Title: M0YUL2 – Uncharacterized protein, Hordeum vulgare

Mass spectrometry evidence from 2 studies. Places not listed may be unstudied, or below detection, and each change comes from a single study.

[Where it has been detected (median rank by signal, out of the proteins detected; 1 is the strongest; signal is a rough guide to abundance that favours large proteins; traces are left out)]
- shoot	no. 300 of 1800 (1 study)
- root	no. 430 of 1900 (1 study)
- root tip	no. 760 of 3900 (1 study)

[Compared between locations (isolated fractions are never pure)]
- shoot vs root, untreated — Hordeum vulgare — 1.7x higher (n=3)